TG 16:0_18:0_22:3

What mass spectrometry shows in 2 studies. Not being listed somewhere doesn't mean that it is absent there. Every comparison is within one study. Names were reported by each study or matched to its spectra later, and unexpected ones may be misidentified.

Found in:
• U2OS cells (Homo sapiens) | 1 study
• feces (Mus musculus) | 1 study

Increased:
• dimerizer (8 h) vs untreated, in human U2OS osteosarcoma cells expressing Dmr-PERK: 2-fold (n=3)
• dimerizer (24 h) vs untreated, in human U2OS osteosarcoma cells expressing Dmr-PERK: 4.3-fold (n=3)